Title: Mus musculus Unconventional myosin-XIX (Myo19)

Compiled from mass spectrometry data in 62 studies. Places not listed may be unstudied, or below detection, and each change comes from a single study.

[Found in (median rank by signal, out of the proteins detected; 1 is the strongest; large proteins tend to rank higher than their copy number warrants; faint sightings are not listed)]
• gastric epithelial cells	no. 1100 of 4400 (1 study)
• colon epithelial cells	no. 1800 of 5800 (4 studies, 1100 to 2800)
• stomach	no. 2800 of 7400 (2 studies, 2600 to 3000)
• colon epithelium (Mus musculus with Citrobacter rodentium)	no. 2700 of 6300 (1 study)
• kidney tubules	no. 2700 of 6100 (2 studies, 2500 to 2900)
• intestinal epithelial cells	no. 3000 of 7300 (1 study)
• hepatocytes	no. 3300 of 7100 (2 studies, 2700 to 3900)
• MIN6 cells	no. 3800 of 8300 (1 study)
• brain	no. 4500 of 11000 (1 study)
• kidney	no. 3300 of 5800 (14 studies, middle half 2700 to 3800)
• B16-F10 cells	no. 3800 of 7400 (1 study)
• pancreatic cancer cells	no. 3700 of 7100 (1 study)
• IMG microglial cells	no. 4200 of 7700 (2 studies, 3000 to 5400)
• embryonic stem cells	no. 3800 of 6600 (2 studies, 2800 to 4900)
• liver	no. 4300 of 7200 (7 studies, 3500 to 5800)
• CD8+ T cells	no. 4500 of 7200 (2 studies)
• Neuro-2a cells	no. 4700 of 7200 (2 studies, 4700 to 4800)
• hepatoma cells	no. 5200 of 8600 (1 study)
• spinal cord	no. 4700 of 6900 (1 study)
• colon	no. 5500 of 9400 (2 studies, 5400 to 5500)
• NIH-3T3 cells	no. 4700 of 6800 (1 study)
• C2C12 cells	no. 4800 of 7200 (1 study)
• embryonic fibroblasts	no. 5400 of 8200 (3 studies, 4100 to 5600)
• large intestine	no. 5100 of 7300 (1 study)

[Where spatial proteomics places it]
• mitochondrion	liver

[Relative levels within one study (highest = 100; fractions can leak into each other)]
• kidney 100, brain 58, liver 57
• heart 100, stomach 15, kidney 8, large intestine 6, down to gonadal adipose tissue 4
• paw skin 100

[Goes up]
• TLR9 ligand added vs none, in wild-type B cells stimulated with anti-IgM and anti-CD40, in splenic CD23+ B cells from mice, purified and stimulated in vitro: 1.5x (n=4)
• TLR9 ligand added vs none, in Rock1 knockout B cells stimulated with anti-IgM and anti-CD40, in splenic CD23+ B cells from mice, purified and stimulated in vitro: 1.5x (n=4)
• anti-IgM + anti-CD40 + IL-4 (40 h) vs naive, in B cells purified from lymph nodes of adult C57BL/6 mice: quantified only in IgM + CD40 + IL-4 (n=3)
• CD3/CD28 activation for 24 h vs non-stimulated, empty vector, in primary CD4+ T cells from mice transduced with an empty vector: 2.1x (n=4)
• CD3/CD28 activation for 48 h vs non-stimulated, empty vector, in primary CD4+ T cells from mice transduced with an empty vector: 3.3x (n=4)
• CD3/CD28 stimulation for 48 h vs not stimulated, Foxk1 knockout, in CD8+ T cells from wild-type mice: 3.8x (n=4)
• day 3 vs day 0 of reprogramming, wild-type, in mouse embryonic fibroblasts and early iPSC colonies during reprogramming with Yamanaka factors: 2x (n=3)
• day 3 vs day 0 of reprogramming, CYLD-deficient, in mouse embryonic fibroblasts and early iPSC colonies during reprogramming with Yamanaka factors: 1.6x (n=3)
• 4 weeks vs 1 week of age, in kidney of C57BL/6J mice: 2.4x (n=10)
• sepsis-associated acute kidney injury vs sepsis without kidney injury, both 24 h after LPS, in kidney of adult male C57BL/6 mice: 1.8x (n=6)
• liver-specific Lonp1 knockout vs wild type, in liver of mice: 1.6x (n=3)

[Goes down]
• MYCi361 vs untreated, both activated, in primary B cells from mouse lymph nodes: 3.5x (n=3)
• 6-AN/Cys@ZIF-8 (24 h) vs untreated, in mouse Hepa1-6 hepatoma cells: 2.3x (n=4)

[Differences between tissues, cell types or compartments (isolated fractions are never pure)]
• kidney vs brain, in Mus musculus: 1.7x higher (n=2)
• kidney vs liver, ZT10, in Mus musculus nuclear extract: 2.9x higher (n=3)

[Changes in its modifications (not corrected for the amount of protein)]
• S896 phosphorylation (Q5SV80): EPO vs untreated, wild-type JAK2, in mouse Ba/F3 pro-B cells expressing JAK2: 3x higher (n=4)
• S896 phosphorylation (Q5SV80): ruxolitinib and EPO vs EPO alone, wild-type JAK2, in mouse Ba/F3 pro-B cells expressing JAK2: 2.5x lower (n=4)
• S896 phosphorylation (Q5SV80): Ybx1 shRNA knockdown vs non-targeting shRNA, in mouse Ba/F3 pro-B cells expressing JAK2 V617F: 2.5x higher (n=4)